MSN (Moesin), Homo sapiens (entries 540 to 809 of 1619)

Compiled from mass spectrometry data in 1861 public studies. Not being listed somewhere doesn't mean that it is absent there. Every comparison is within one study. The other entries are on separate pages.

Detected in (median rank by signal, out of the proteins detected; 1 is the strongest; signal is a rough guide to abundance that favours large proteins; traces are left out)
- brainstem organoids; rank 140 of 3000 (1 study)
- pancreatic tumor stroma; rank 110 of 1900 (1 study)
- A549-ACE2 cells; rank 200 of 5700 (3 studies, 59 to 430)
- DAOY cells; rank 200 of 5900 (2 studies, 150 to 260)
- breast; rank 120 of 2300 (6 studies, 62 to 260)
- giant cell tumor of bone cells; rank 220 of 7000 (1 study)
- stem cell-derived cardiomyocyte aggregates; rank 170 of 4000 (1 study)
- high-grade glioma; rank 160 of 3500 (2 studies, 67 to 250)
- sural nerve; rank 82 of 920 (1 study)
- femoral artery; rank 160 of 3600 (1 study)
- aortic smooth muscle cells; rank 200 of 5300 (1 study)
- vertebra bone marrow; rank 200 of 5400 (1 study)
- NCI-H23 cells; rank 200 of 5400 (2 studies, 180 to 220)
- cultured cancer cells; rank 250 of 8300 (1 study)
- dorsal subventricular zone; rank 77 of 770 (1 study)
- HMC3 cells; rank 250 of 8200 (1 study)
- trophoblast stem cells; rank 200 of 5200 (2 studies, 100 to 300)
- RH36 cells; rank 180 of 4300 (1 study)
- thrombus; rank 120 of 1800 (2 studies, 66 to 170)
- perirhinal cortex; rank 200 of 4900 (1 study)
- epidermis of skin equivalent; rank 170 of 3700 (1 study)
- meninges; rank 150 of 2800 (2 studies, 130 to 170)
- lymphoma cell lines; rank 270 of 9100 (1 study)
- HepaRG cells; rank 140 of 2200 (3 studies, 120 to 230)
- organotypic epidermis; rank 240 of 6700 (1 study)
- umbilical artery; rank 65 of 500 (1 study)
- NT2 cells; rank 230 of 6100 (2 studies, 170 to 280)
- urinary bladder; rank 160 of 3100 (2 studies, 110 to 210)
- dermis; rank 120 of 1800 (2 studies, 120 to 130)
- olfactory bulb; rank 160 of 3000 (2 studies, 120 to 200)
- RD cells; rank 260 of 7700 (2 studies, 140 to 380)
- MIA PaCa-2 cells; rank 210 of 5100 (13 studies, middle half 120 to 410)
- neural stem cells; rank 270 of 8400 (2 studies, 260 to 290)
- Huh1 cells; rank 230 of 5900 (2 studies, 84 to 380)
- HGEK-16 gingival keratinocytes (Homo sapiens with Aggregatibacter aphrophilus with Aggregatibacter actinomycetemcomitans); rank 170 of 3300 (1 study)
- cholangiocytes; rank 260 of 7500 (1 study)
- HGEK-16 gingival keratinocytes (Homo sapiens with Aggregatibacter actinomycetemcomitans); rank 180 of 3300 (1 study)
- HaCaT cells; rank 150 of 2300 (10 studies, middle half 85 to 250)
- SNU-475 cells; rank 100 of 1000 (1 study)
- pancreatic ductal adenocarcinoma xenograft (Homo sapiens with Mus musculus); rank 170 of 2800 (1 study)
- brainstem; rank 200 of 4000 (1 study)
- HaCaT cells (Homo sapiens with Human alphaherpesvirus 1); rank 250 of 5800 (1 study)
- skin; rank 140 of 1900 (16 studies, middle half 77 to 210)
- wound fluid; rank 89 of 750 (1 study)
- TT cells; rank 290 of 8100 (1 study)
- dermal interstitial fluid; rank 120 of 1300 (1 study)
- glioma stem cells; rank 280 of 7000 (3 studies, 80 to 280)
- adrenal medulla; rank 160 of 2400 (1 study)
- bone marrow plasma cells; rank 210 of 3900 (1 study)
- hepatic progenitor cells; rank 190 of 3400 (1 study)
- bile; rank 150 of 2000 (2 studies, 100 to 200)
- HGEK-16 gingival keratinocytes (Homo sapiens with Aggregatibacter aphrophilus); rank 190 of 3300 (1 study)
- muscle-tendon tissue; rank 180 of 3000 (1 study)
- outer annulus fibrosus; rank 130 of 1500 (1 study)
- KYSE-270 cells; rank 310 of 8300 (1 study)
- MCF10A cells; rank 200 of 3400 (11 studies, middle half 130 to 260)
- granulosa cells; rank 220 of 4000 (4 studies, 72 to 510)
- iPSC-derived neuronal cells; rank 300 of 7600 (1 study)
- entorhinal cortex; rank 240 of 4800 (1 study)
- T24 cells; rank 230 of 4400 (4 studies, 47 to 1000)
- hippocampus; rank 220 of 4100 (4 studies, 160 to 370)
- kidney stone; rank 70 of 400 (1 study)
- neuroepithelial stem cells; rank 200 of 3200 (1 study)
- LN-229 cells; rank 160 of 2000 (2 studies, 100 to 210)
- pancreas; rank 210 of 3600 (6 studies, 200 to 990)
- mural thrombus; rank 150 of 1700 (1 study)
- ABC-1 cells; rank 200 of 3300 (1 study)
- cerebellar white matter; rank 110 of 890 (1 study)
- HFE cells; rank 150 of 1700 (1 study)
- naive pluripotent stem cells; rank 240 of 4300 (1 study)
- uterosacral ligament; rank 110 of 870 (1 study)
- skin dermal-epidermal junction; rank 110 of 920 (1 study)
- lymph node perfusate; rank 140 of 1500 (1 study)
- H460 cells; rank 260 of 4800 (2 studies, 220 to 300)
- meningioma; rank 120 of 1100 (3 studies, 59 to 130)
- HGEK-16 gingival keratinocytes; rank 210 of 3100 (1 study)
- aortic valve; rank 230 of 3800 (1 study)
- seminal vesicle; rank 160 of 1800 (1 study)
- medulla oblongata; rank 210 of 2900 (1 study)
- neuroblastoma cells; rank 130 of 1200 (2 studies, 22 to 240)
- iPSC-derived midbrain progenitor cells; rank 310 of 6700 (1 study)
- MelJuSo cells; rank 270 of 5000 (2 studies, 69 to 480)
- frontal lobe; rank 210 of 3000 (1 study)
- MDA-MB-231-LM2 cells; rank 290 of 5600 (1 study)
- dental pulp; rank 110 of 870 (1 study)
- Purkinje cells; rank 220 of 3400 (1 study)
- UMRC-2 cells; rank 190 of 2400 (1 study)
- Huh7 xenograft tumor (Homo sapiens with Mus musculus); rank 260 of 4400 (1 study)
- induced hepatocytes; rank 300 of 5900 (1 study)
- PSN1 cells; rank 380 of 8900 (1 study)
- HBLAK cells; rank 200 of 2400 (1 study)
- OMM2.5 cells; rank 230 of 3400 (1 study)
- OVCAR-3 cells; rank 350 of 7300 (3 studies, 140 to 410)
- neural stem cell spheroids; rank 210 of 2600 (1 study)
- BPH1 cells; rank 160 of 1600 (1 study)
- QH cells; rank 240 of 3500 (1 study)
- endometrial organoids; rank 130 of 1100 (1 study)
- differentiated neurons; rank 230 of 3200 (1 study)
- HCT116 cells; rank 290 of 5100 (34 studies, middle half 160 to 430)
- menstrual blood-derived mesenchymal stem cells; rank 150 of 1300 (1 study)
- exocrine pancreas; rank 310 of 5800 (2 studies, 100 to 520)
- OV231 cells; rank 350 of 7200 (1 study)
- kidney organoids; rank 260 of 3800 (2 studies, 250 to 260)
- CuFi-5 cells; rank 250 of 3700 (1 study)
- NCI-H1568 cells; rank 360 of 7200 (1 study)
- OVCAR-8 cells; rank 330 of 6000 (3 studies, 280 to 510)
- diffuse intrinsic pontine glioma cells; rank 220 of 2600 (1 study)
- induced pluripotent stem cells; rank 360 of 7000 (20 studies, middle half 210 to 550)
- MFM223 and MDA-MB-231 cells; rank 360 of 6900 (1 study)
- SW48 cells; rank 250 of 3400 (1 study)
- spinal cord; rank 120 of 820 (1 study)
- HK-2 cells; rank 300 of 4600 (2 studies, 290 to 300)
- dental calculus (microbial community with Homo sapiens); rank 44 of 100 (1 study)
- SK-MEL-2 cells; rank 360 of 6600 (1 study)
- SCaBER cells; rank 320 of 5400 (1 study)
- upper respiratory tract swabs (Homo sapiens with Severe acute respiratory syndrome coronavirus 2); rank 150 of 1200 (1 study)
- prefrontal cortex; rank 180 of 1600 (3 studies, 180 to 890)
- striatum; rank 130 of 840 (1 study)
- fibroblasts (Homo sapiens with Human betaherpesvirus 5); rank 370 of 6900 (1 study)
- MSTO-211H spheroids; rank 85 of 360 (1 study)
- prostate cancer cells; rank 380 of 7100 (3 studies, 120 to 1300)
- QBI-293 cells; rank 370 of 7000 (1 study)
- carotid artery; rank 160 of 1200 (2 studies, 61 to 250)
- heart left ventricle; rank 250 of 3100 (5 studies, 180 to 630)
- liver; rank 310 of 4700 (21 studies, middle half 200 to 520)
- articular cartilage; rank 110 of 630 (3 studies, 75 to 310)
- lens; rank 140 of 880 (2 studies, 130 to 140)
- cardiac organoids; rank 330 of 5200 (2 studies, 160 to 510)
- articular cartilage middle zone; rank 48 of 110 (1 study)
- Hep3B2.1-7 cells; rank 380 of 6600 (1 study)
- cultured adipocytes; rank 360 of 6000 (1 study)
- retina; rank 300 of 4100 (2 studies, 290 to 310)
- BT-20 cells; rank 370 of 6000 (2 studies, 250 to 480)
- hESC-derived organoids; rank 400 of 7200 (1 study)
- trophectoderm-like cells; rank 440 of 8600 (1 study)
- neural progenitor cells; rank 360 of 5700 (5 studies, 58 to 600)
- skin tumor; rank 290 of 3500 (2 studies, 49 to 530)
- dental plaque (microbial community with Homo sapiens); rank 240 of 2500 (1 study)
- induced neurons; rank 380 of 5900 (5 studies, 150 to 430)
- infected red blood cells (Plasmodium falciparum with Homo sapiens); rank 220 of 1900 (1 study)
- mammary gland; rank 150 of 950 (1 study)
- teratoma; rank 290 of 3400 (1 study)
- epiretinal membrane; rank 170 of 1200 (1 study)
- right atrial appendage; rank 310 of 3900 (1 study)
- drain fluid; rank 190 of 1500 (1 study)
- cortical neurons; rank 230 of 2200 (1 study)
- prostate tumor xenograft; rank 190 of 1500 (1 study)
- anus; rank 260 of 2600 (1 study)
- esophageal epithelium; rank 260 of 2500 (1 study)
- inner annulus fibrosus; rank 160 of 970 (1 study)
- Ramos cells; rank 350 of 4500 (5 studies, 90 to 480)
- colorectal adenoma; rank 370 of 5200 (2 studies, 240 to 510)
- hepatocyte spheroids; rank 290 of 3200 (3 studies, 210 to 450)
- right ventricle myocardium; rank 270 of 2600 (1 study)
- medulloblastoma; rank 460 of 7700 (2 studies, 200 to 710)
- K029A cells; rank 430 of 6600 (1 study)
- A1847 cells; rank 350 of 4400 (1 study)
- left ventricle; rank 360 of 4700 (4 studies, 140 to 830)
- dorsolateral prefrontal cortex; rank 280 of 2800 (1 study)
- endometrium; rank 330 of 4000 (1 study)
- A431 cells; rank 420 of 6200 (4 studies, 150 to 620)
- thyroid; rank 240 of 1900 (3 studies, 93 to 320)
- CaOV3 cells; rank 380 of 5000 (1 study)
- substantia nigra; rank 300 of 3200 (4 studies, 110 to 840)
- annulus fibrosus; rank 54 of 100 (1 study)
- telencephalic organoids; rank 420 of 5900 (1 study)
- HEK293A cells; rank 360 of 4400 (1 study)
- interventricular septum; rank 410 of 5400 (1 study)
- peritoneum; rank 99 of 320 (1 study)
- esophagus; rank 290 of 2800 (6 studies, 70 to 650)
- sputum; rank 170 of 960 (5 studies, 43 to 280)
- MAST109 cells; rank 520 of 8700 (1 study)
- pluripotent stem cell-derived neurons; rank 360 of 4100 (1 study)
- NUGC-4 cells; rank 270 of 2300 (1 study)
- white matter; rank 250 of 2000 (6 studies, 85 to 500)
- EBC-1 cells; rank 400 of 5000 (2 studies, 260 to 540)
- breast milk; rank 120 of 460 (1 study)
- cerebellum; rank 350 of 3700 (5 studies, 230 to 680)
- abdominal aorta; rank 140 of 600 (1 study)
- H1944 cells; rank 300 of 2700 (1 study)
- Merkel cell carcinoma xenograft tumor (Homo sapiens with Mus musculus); rank 590 of 11000 (1 study)
- nasal epithelium ALI culture (Homo sapiens with Severe acute respiratory syndrome coronavirus 2); rank 380 of 4300 (1 study)
- iPSC-derived cortical neurons; rank 430 of 5500 (2 studies, 330 to 530)
- NCH82 cells; rank 290 of 2600 (1 study)
- SU.86.86 cells; rank 520 of 7900 (1 study)
- HEK293 Flp-In cells; rank 540 of 8400 (1 study)
- sensorimotor cortex; rank 330 of 3200 (1 study)
- iPS cells; rank 340 of 3400 (5 studies, 290 to 580)
- Calu-3 cells; rank 510 of 7400 (2 studies, 400 to 620)
- OMM2.3 cells; rank 340 of 3300 (1 study)
- myocardium; rank 320 of 2800 (1 study)
- 293T cells; rank 440 of 5400 (2 studies, 270 to 610)
- HEK293T cells; rank 420 of 4900 (49 studies, middle half 250 to 900)
- C-33 A cells; rank 220 of 1400 (1 study)
- iPSC-derived podocytes; rank 360 of 3400 (1 study)
- middle temporal gyrus; rank 350 of 3200 (1 study)
- iPSC-derived dopaminergic neurons; rank 570 of 8800 (1 study)
- ChiPS4 cells; rank 380 of 3900 (1 study)
- NLF cells; rank 370 of 3600 (1 study)
- appendix; rank 280 of 2000 (1 study)
- saliva; rank 140 of 540 (15 studies, middle half 130 to 180)
- OVSAHO cells; rank 440 of 5000 (1 study)
- ovary; rank 370 of 3600 (2 studies, 340 to 410)
- AGS cells; rank 460 of 5300 (3 studies, 290 to 500)
- articular cartilage deep zone; rank 63 of 99 (1 study)
- IGROV1 cells; rank 460 of 5200 (1 study)
- maternal-fetal contact region; rank 220 of 1200 (1 study)
- embryonic stem cells; rank 540 of 7100 (6 studies, 110 to 2100)
- NP/inner annulus fibrosus; rank 200 of 990 (1 study)
- Huh7 cells; rank 530 of 6700 (6 studies, 250 to 2700)
- nasal epithelium ALI culture; rank 420 of 4300 (1 study)
- gingiva; rank 250 of 1400 (1 study)
- saliva (microbial community with Homo sapiens); rank 230 of 1200 (2 studies, 150 to 310)
- cerebellar cortex; rank 220 of 1100 (2 studies, 160 to 280)
- red blood cells; rank 170 of 650 (6 studies, 43 to 410)
- stratum corneum; rank 390 of 3500 (1 study)
- SUIT-2.028 cells; rank 280 of 1700 (1 study)
- surgical drain fluid; rank 270 of 1700 (1 study)
- cerebral cortex; rank 450 of 4600 (6 studies, 250 to 800)
- iPSC-derived cardiomyocytes; rank 450 of 4600 (8 studies, middle half 370 to 560)
- colon cancer cells; rank 520 of 6100 (1 study)
- SCC-25 cells; rank 380 of 3300 (1 study)
- LS180 cells; rank 710 of 11000 (1 study)
- gastric cancer cell lines; rank 590 of 7500 (1 study)
- subplate; rank 200 of 830 (1 study)
- bone marrow-derived mesenchymal stromal cells; rank 180 of 650 (1 study)
- 22Rv1 cells; rank 500 of 5100 (6 studies, 64 to 5100)
- cultured breast cell line; rank 580 of 6900 (1 study)
- 293T cells (Homo sapiens with Severe acute respiratory syndrome coronavirus 2); rank 610 of 7600 (1 study)
- heart; rank 380 of 2800 (5 studies, 260 to 420)
- HEK293 cells; rank 530 of 5400 (51 studies, middle half 240 to 780)
- bile duct; rank 380 of 2800 (2 studies, 140 to 620)
- lung fibroblasts on scaffold; rank 140 of 390 (1 study)
- inner limiting membrane; rank 190 of 670 (1 study)
- duodenum; rank 270 of 1300 (2 studies, 80 to 450)
- testis; rank 460 of 3900 (2 studies, 200 to 710)
- RKO cells; rank 610 of 7000 (3 studies, 510 to 1300)
- HEK293T cells (Homo sapiens with Severe acute respiratory syndrome coronavirus 2); rank 530 of 5200 (1 study)
- nucleus pulposus; rank 220 of 830 (1 study)
- kidney perfusate; rank 130 of 310 (1 study)
- sweat; rank 230 of 920 (2 studies, 210 to 240)
- breast lobules; rank 230 of 900 (1 study)
- iPSC-derived cardiac cells; rank 630 of 6800 (1 study)
- MO3.13 cells; rank 330 of 1800 (4 studies, 260 to 460)
- amniotic fluid cells; rank 320 of 1800 (3 studies, 210 to 400)
- Flp-In 293 cells; rank 680 of 7700 (1 study)
- tubulointerstitium; rank 280 of 1300 (1 study)
- iPSC-derived skeletal muscle cells; rank 270 of 1200 (1 study)
- frontal cortex; rank 480 of 3500 (6 studies, 210 to 880)
- reticulocytes; rank 270 of 1200 (1 study)
- medulloblastoma tumor; rank 730 of 8300 (1 study)
- brain; rank 540 of 4500 (4 studies, 130 to 660)
- skeletal muscle organoids; rank 250 of 920 (1 study)
- N/TERT-1 keratinocytes; rank 680 of 6900 (1 study)
- Huh-7 Lunet cells; rank 430 of 2700 (1 study)
- iPSC-derived midbrain dopaminergic neurons; rank 680 of 6800 (2 studies, 370 to 980)
- ocular surface; rank 330 of 1600 (1 study)
- occipital artery; rank 540 of 4200 (1 study)
- vagina (microbial community with Homo sapiens); rank 190 of 520 (1 study)
- blood; rank 260 of 950 (3 studies, 190 to 360)
- vertebral bone; rank 160 of 360 (1 study)
- MKN45 cells; rank 410 of 2400 (1 study)
- COR-L24 cells; rank 770 of 8500 (1 study)
- ventricular zone; rank 430 of 2600 (1 study)
- gingival epithelial cells; rank 280 of 1100 (1 study)
- primary hepatocytes; rank 600 of 4900 (3 studies, 280 to 740)
- neural retina; rank 240 of 810 (1 study)
- iPSC-derived cardiomyocyte differentiation culture; rank 570 of 4400 (1 study)
- jaw bone; rank 120 of 190 (1 study)
- NIH:OVCAR-3 cells; rank 620 of 4900 (1 study)